Kiaa0319 (Dyslexia-associated protein KIAA0319 homolog), Mus musculus [Q5SZV5]

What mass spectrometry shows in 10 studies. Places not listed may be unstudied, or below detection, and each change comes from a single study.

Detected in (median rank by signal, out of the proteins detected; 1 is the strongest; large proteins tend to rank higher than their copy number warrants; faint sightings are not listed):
  cerebrospinal fluid; rank 710 of 1900 (4 studies, 590 to 980)
  dorsal root ganglion; rank 2300 of 8800 (2 studies, 1000 to 3500)
  cortical GFP-negative cells; rank 2100 of 4700 (1 study)
  forebrain excitatory neurons; rank 2700 of 4700 (1 study)
  brain; rank 6200 of 9400 (1 study)

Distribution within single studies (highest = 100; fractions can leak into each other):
  dorsal root ganglion 100, dorsal spinal cord 13

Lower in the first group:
  Tmed6 knockdown vs control — mouse MIN6 pancreatic beta-cells — 1.6-fold (n=4)

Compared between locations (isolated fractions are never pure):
  GFP-positive interneurons vs GFP-negative cells, both sham — Mus musculus — 1.9-fold lower (n=6)
  dorsal spinal cord vs dorsal root ganglia — Mus musculus — 7.4-fold lower (n=6)